## SNAP47 Synaptosomal-associated protein 47 in Homo sapiens

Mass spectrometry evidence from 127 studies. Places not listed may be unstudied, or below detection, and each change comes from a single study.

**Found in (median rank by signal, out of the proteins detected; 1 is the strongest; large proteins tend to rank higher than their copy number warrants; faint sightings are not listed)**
- blastocyst [rank 2700 of 5800 (1 study)]
- D283 Med cells [rank 3700 of 9600 (1 study)]
- frontal cortex [rank 2300 of 3300 (1 study)]
- prefrontal cortex [rank 3700 of 8500 (1 study)]
- MCF7 cells [rank 3900 of 8900 (1 study)]
- HEK293T cells [rank 3600 of 7100 (18 studies, middle half 2900 to 4300)]
- hippocampus [rank 3200 of 5300 (1 study)]
- adrenal gland [rank 3500 of 6300 (1 study)]
- Flp-In T-REx 293 cells [rank 4000 of 8300 (1 study)]
- Flp-In 293 cells [rank 3800 of 7700 (1 study)]
- BT-20 cells [rank 4000 of 8100 (1 study)]
- blood outgrowth endothelial cells [rank 4100 of 8300 (1 study)]
- temporal cortex [rank 2900 of 4300 (1 study)]
- A549 cells [rank 4000 of 7400 (4 studies, 3700 to 5200)]
- HEK293 cells [rank 4100 of 7500 (17 studies, middle half 3300 to 4600)]
- brain endothelial cells [rank 4300 of 8500 (1 study)]
- kidney endothelial cells [rank 4400 of 8500 (1 study)]
- cardiac endothelial cells [rank 4400 of 8400 (1 study)]
- U2OS cells [rank 4500 of 8700 (1 study)]
- white matter [rank 4000 of 6900 (1 study)]
- liver endothelial cells [rank 4400 of 8400 (1 study)]
- CA1 region of hippocampus [rank 3600 of 5300 (1 study)]
- aortic endothelial cells [rank 4600 of 8600 (1 study)]
- HEK293 Flp-In cells [rank 4600 of 8400 (1 study)]
- PC-3 cells [rank 4400 of 7600 (3 studies, 4300 to 4900)]
- lung endothelial cells [rank 4700 of 8500 (1 study)]
- cerebral cortex [rank 3800 of 5500 (1 study)]
- HUVEC [rank 4900 of 8500 (1 study)]
- MAST109 cells [rank 4900 of 8700 (1 study)]
- embryoid bodies [rank 5200 of 9500 (1 study)]
- T47D cells [rank 4100 of 5900 (1 study)]
- iPSC-derived neurons [rank 4900 of 8100 (3 studies, 4800 to 4900)]
- SH-SY5Y cells [rank 5400 of 9400 (3 studies, 5200 to 6400)]
- breast [rank 4800 of 7300 (1 study)]
- KCNR cells [rank 5300 of 8700 (1 study)]
- K562 cells [rank 5100 of 8200 (2 studies, 4600 to 5600)]
- N/TERT-1 keratinocytes [rank 4700 of 6900 (1 study)]
- induced pluripotent stem cells [rank 5200 of 8000 (6 studies, 4300 to 6400)]
- hESC-derived organoids [rank 4900 of 7200 (1 study)]
- LM2 cells [rank 4900 of 7100 (1 study)]
- 1321N1 cells [rank 6100 of 11000 (1 study)]
- A375 cells [rank 5600 of 9000 (1 study)]
- ARPE-19 cells [rank 5300 of 8300 (1 study)]
- HaCaT cells [rank 5400 of 8400 (1 study)]
- NCI-H929 cells [rank 5400 of 8500 (1 study)]
- Mast97 cells [rank 5500 of 8700 (1 study)]
- MDA-MB-468 cells [rank 6200 of 11000 (1 study)]
- HCT116 cells [rank 5600 of 8800 (4 studies, 5300 to 6200)]
- RC-K8 cells [rank 5300 of 7800 (1 study)]
- HT-1080 cells [rank 5500 of 8200 (1 study)]
- T-REx-293 cells [rank 5800 of 8900 (1 study)]
- LNCaP cells [rank 5800 of 8800 (1 study)]
- PSN1 cells [rank 5900 of 8900 (1 study)]
- head and neck squamous cell carcinoma tumor [rank 6000 of 9200 (1 study)]
- NALM-6 cells [rank 5700 of 8100 (1 study)]
- SK-MEL-28 cells [rank 6600 of 11000 (1 study)]
- HAP1 cells [rank 5900 of 8600 (3 studies, 4700 to 6100)]
- prostate cancer cells [rank 6300 of 9600 (1 study)]
- MDA-MB-231 cells [rank 6200 of 9300 (2 studies, 6000 to 6400)]
- LS180 cells [rank 6700 of 11000 (1 study)]
- NCI-H660 cells [rank 6300 of 9500 (1 study)]
- iPSC-derived cardiomyocytes [rank 6800 of 11000 (1 study)]
- Huh7 cells [rank 6800 of 11000 (1 study)]

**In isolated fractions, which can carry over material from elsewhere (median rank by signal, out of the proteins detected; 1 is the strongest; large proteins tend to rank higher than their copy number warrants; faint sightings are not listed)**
- HEK293T cells, REEP5-positive ER membrane vesicles [rank 740 of 3700 (1 study)]
- A549 cells, late endosomes (Homo sapiens with Influenza A virus) [rank 2100 of 7200 (1 study)]

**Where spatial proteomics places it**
- nuclear outer membrane-endoplasmic reticulum membrane network (UniProt gives endomembrane system and cytoplasm) [HEK293 cells]
- golgi apparatus [SGBS adipocytes]
- plasma membrane (UniProt gives endomembrane system and cytoplasm) [iNeurons]

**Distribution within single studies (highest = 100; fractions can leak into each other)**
- HEK293T cells 100, SK-N-AS cells 47, CAL-33 cells 33, Jurkat cells 19
- fractions of HEK293T cells: REEP5-positive ER membrane vesicles 100, microsomes 27, whole 11
- fractions of HEK293T cells: SEC61b-positive ER membrane vesicles 100, microsomes 33, whole 15

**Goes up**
- cortical organoids (IDMA medium) vs undifferentiated iPSCs [10-week cortical organoids differentiated from human induced pluripotent stem cells vs human induced pluripotent stem cells (UCLiOO017-A-1 line)]: 2.2x (n=3)
- cortical organoids (BrainPhys medium) vs undifferentiated iPSCs [10-week cortical organoids differentiated from human induced pluripotent stem cells vs human induced pluripotent stem cells (UCLiOO017-A-1 line)]: 1.8x (n=3)
- Torin plus ATR inhibitor vs Torin alone [cultured human cells (FamC set)]: 1.3x (n=4)
- Httex1 72Q-GFP vs GFP alone [urea-soluble insoluble fraction of human HEK293 cells transfected with huntingtin exon 1 constructs]: 7.7x (n=3)
- hypoxia (1% O2, 1 week) vs normoxia (21% O2) [human HEK293 wild-type cells]: 1.5x (n=3)
- PC3 prostate cancer cells vs benign RWPE-1 cells, both in MEM [human PC3 prostate cancer cells vs human RWPE-1 benign prostate epithelial cells]: 2x (n=3)
- VZV infection (48 h) vs uninfected [human SK-N-BE2 neuroblastoma cells]: 2x (n=12)
- MVA infection with cytosine arabinoside (12 h) vs mock-infected (12 h) [PMA-differentiated human THP-1 macrophages]: 1.4x (n=2)

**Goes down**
- triple-negative breast tumor vs matched adjacent non-tumor tissue [surgically resected breast tissue from patients with triple-negative breast cancer]: 3.8x (n=9)
- MARCHF6 knockout vs non-targeting control [human HEK293T cells]: 1.3x (n=3)
- induced hepatocytes vs iPSCs, both control [induced hepatocytes differentiated from human iPSCs in culture vs human induced pluripotent stem cells]: quantified only in iPSC control (n=5)
- day 4 vs day 0 of neuronal differentiation [H9 human embryonic stem cells differentiating into induced neurons by NGN2 induction]: 1.5x (n=2)
- day 6 vs day 0 of neuronal differentiation [H9 human embryonic stem cells differentiating into induced neurons by NGN2 induction]: 1.6x (n=2)
- day 8 vs day 0 of neuronal differentiation [H9 human embryonic stem cells differentiating into induced neurons by NGN2 induction]: 1.6x (n=2)
- day 10 vs day 0 of neuronal differentiation [H9 human embryonic stem cells differentiating into induced neurons by NGN2 induction]: 1.5x (n=2)
- day 12 vs day 0 of neuronal differentiation [H9 human embryonic stem cells differentiating into induced neurons by NGN2 induction]: 1.5x (n=2)
- day 11 of differentiation vs day 0 iPSCs [human Ff-I01 iPSCs differentiated into hepatocyte-like cells in 2D culture]: 2.7x (n=3)
- day 13 of differentiation vs day 0 iPSCs [human Ff-I01 iPSCs differentiated into hepatocyte-like cells in 2D culture]: 3x (n=3)
- day 17 of differentiation vs day 0 iPSCs [human Ff-I01 iPSCs differentiated into hepatocyte-like cells in 2D culture]: 4.2x (n=2)
- day 21 of differentiation vs day 0 iPSCs [human Ff-I01 iPSCs differentiated into hepatocyte-like cells in 2D culture]: 4x (n=3)
- MALAT1 knockdown vs negative control [human LM3 hepatocellular carcinoma cells]: quantified only in control (n=3)
- tamoxifen-resistant (TAMR) vs parental, both serum-starved and unstimulated [human MCF7 breast cancer cells]: 1.7x (n=3)
- TBXT-inhibiting DARPin D4 vs control DARPin E3_5, both with IGFBP3 knockout [human UM-Chor1 chordoma cells expressing Cas9]: quantified only in IGFBP3 KO (n=3)

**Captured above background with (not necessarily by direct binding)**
- wild-type KRAS PhastID pull-down vs no-bait control [PhastID proximity-labeling streptavidin pull-downs from human A549 cells]: 28x (n=3)
- KRAS G12C PhastID pull-down vs no-bait control [PhastID proximity-labeling streptavidin pull-downs from human A549 cells]: 34x (n=3)
- KRAS G12D PhastID pull-down vs no-bait control [PhastID proximity-labeling streptavidin pull-downs from human A549 cells]: 16x (n=3)
- KRAS G12V PhastID pull-down vs no-bait control [PhastID proximity-labeling streptavidin pull-downs from human A549 cells]: 9.8x (n=3)
- CD9-TurboID vs cytosolic TurboID, 30 min biotin [streptavidin pull-downs of biotinylated proteins from CD9-knockout human A549 lung epithelial cells]: quantified only in CD9 uninfected 30 min (n=3)
- CD9-TurboID vs cytosolic TurboID, 60 min biotin [streptavidin pull-downs of biotinylated proteins from CD9-knockout human A549 lung epithelial cells]: quantified only in CD9 uninfected 60 min (n=3)
- TurboID-KCNK3 pull-down vs YFP or empty-vector control [streptavidin pull-downs of biotinylated proteins from human cells expressing TurboID constructs]: quantified only in TurboID-KCNK3 (n=4)
- TXNDC15-GFP pull-down vs control IP [GFP pull-downs from human cultured epithelial cells]: 17x (n=2)
- mEGFP-STXBP5 VAMP-like domain pull-down vs mEGFP alone [GFP-nanobody pull-downs from human endothelial cells expressing mEGFP-tagged proteins]: quantified only in VLD pull-down (n=3)
- TOM20-miniTurbo BioID vs CPT1A-miniTurbo BioID control [streptavidin pull-downs of biotinylated proteins from human HCT116 cells expressing endogenous miniTurbo fusions]: 3.7x (n=2)
- APEX2-CFTR WT pull-down vs non-transfected cells [streptavidin pull-downs of biotinylated proteins from human HEK293 cells]: quantified only in APEX2-CFTR WT (n=3)
- TurboID-CFTR WT pull-down vs non-transfected cells [streptavidin pull-downs of biotinylated proteins from human HEK293 cells]: quantified only in TurboID-CFTR WT (n=4)
- RAB5C-SAMM50 split-TurboID vs SAMM50 C-terminal half alone, steady state [streptavidin pull-downs of biotinylated proteins from human HEK293 cells expressing split-TurboID constructs]: quantified only in RAB5C-SAMM50 split (n=3)
- HA-miniTurboID-DPP9 S730A pull-down vs cells without bait, both with thapsigargin [streptavidin pull-downs of biotinylated proteins from human HEK293 DPP9 knockout Flp-In T-REx cells]: quantified only in mTB-DPP9 S730A bait (n=2)
- TurboID-TMEM192 vs cytosolic TurboID-NES, both after starvation and replenishment [streptavidin pull-downs of biotinylated proteins from human Flp-In T-REx 293 cells expressing TurboID fusions]: 35x (n=3)
- wild-type ZFP36L1-APEX2 pull-down vs GFP-APEX2 control [streptavidin pull-downs of APEX2-labelled proteins from human HEK293T cells expressing APEX2 fusion constructs]: 2.5x (n=3)
- PLD3-FLAG pull-down vs untagged PLD3 control [anti-FLAG pull-downs from human HEK293T cells co-expressing PLD3 and FICD]: quantified only in PLD3-FLAG bait (n=3)
- TOMM22-FLAG pull-down vs empty vector pull-down [anti-FLAG pull-downs from mitochondria of human HEK293T cells]: 3x (n=4)
- TOMM22-FLAG pull-down vs empty vector pull-down, both after tBu-PhoX crosslinking [anti-FLAG pull-downs from mitochondria of human HEK293T cells]: quantified only in TOMM22-FLAG crosslinked (n=5)
- APH1A-miniTurbo pull-down vs GFP-miniTurbo, both DMSO [streptavidin pull-downs of miniTurbo proximity labelling in human KBM7 cells]: 3.8x (n=3)
- Env BioID vs negative control [BioID proximity-labelled proteins from human T-REx HEK293 cells]: 5.6x (n=4)
- NS2A BioID vs negative control [BioID proximity-labelled proteins from human T-REx HEK293 cells]: 7.3x (n=3)
- NS4A BioID vs negative control [BioID proximity-labelled proteins from human T-REx HEK293 cells]: 25x (n=4)
- NS4B BioID vs negative control [BioID proximity-labelled proteins from human T-REx HEK293 cells]: 8.4x (n=4)
- APEX2-ULK1-K46I vs APEX2 alone, both tethered to mitochondria [APEX2 proximity-labelling streptavidin pull-downs from human U2OS Flp-In T-REx cells expressing mitochondria-anchored FRB-FIS1]: 3x (n=3)

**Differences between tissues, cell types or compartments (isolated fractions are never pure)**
- late vs early endosomes, infected without amphotericin B [Homo sapiens A549 cells]: 2x higher (n=3)
- density fraction 7 (mitochondria-enriched EVs) vs fraction 4 (endo-lysosomal-enriched EVs) [extracellular vesicles isolated by density gradient from postmortem brain tissue of individuals with Alzheimer's disease]: 2.1x lower (n=8)
- milk fat globule membrane fraction vs intact milk fat globules [washed milk fat globules from human breast milk]: 5.2x higher (n=12)
- microsomes vs cell lysate [human HEK293T cells expressing cleavable epitope-tagged REEP5]: 2.4x higher (n=3)